## Mycobacterium tuberculosis pepQ (Probable cytoplasmic peptidase PepQ) [I6YDN6]

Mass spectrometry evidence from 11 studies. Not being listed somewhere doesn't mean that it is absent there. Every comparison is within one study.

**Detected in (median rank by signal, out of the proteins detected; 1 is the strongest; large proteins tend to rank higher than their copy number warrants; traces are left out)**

* cultured cells [no. 330 of 2100 (10 studies, middle half 240 to 400)]

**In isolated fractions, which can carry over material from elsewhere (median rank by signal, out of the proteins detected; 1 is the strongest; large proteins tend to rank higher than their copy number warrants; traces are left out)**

* cultured cells, culture medium [no. 160 of 760 (2 studies, 140 to 180)]

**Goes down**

* culture filtrate of Mycobacterium tuberculosis clinical isolate S169 cultures; acid stress pH 4.5 vs pH 6.5: 7.5x (n=3)